## CG13665 CHK domain-containing protein in Drosophila melanogaster

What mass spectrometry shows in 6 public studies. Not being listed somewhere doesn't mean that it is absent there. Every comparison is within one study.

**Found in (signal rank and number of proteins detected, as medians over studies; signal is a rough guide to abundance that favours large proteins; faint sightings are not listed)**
midgut; #750 of 1900 (2 studies, 580 to 930)
testis; #1700 of 5700 (1 study)
prepupa; #3000 of 6900 (1 study)

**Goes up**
P. entomophila infection (16 h) vs uninfected — dissected guts of adult female Drosophila melanogaster — 1.6× (n=5)
heterozygous atg2 mutation vs mtDNA mutator alone — whole third instar Drosophila melanogaster larvae — 1.8× (n=4)
heterozygous dilp1 mutation vs mtDNA mutator alone — whole third instar Drosophila melanogaster larvae — 2.3× (n=4)
heterozygous tim14 mutation vs mtDNA mutator alone — whole third instar Drosophila melanogaster larvae — 2.2× (n=4)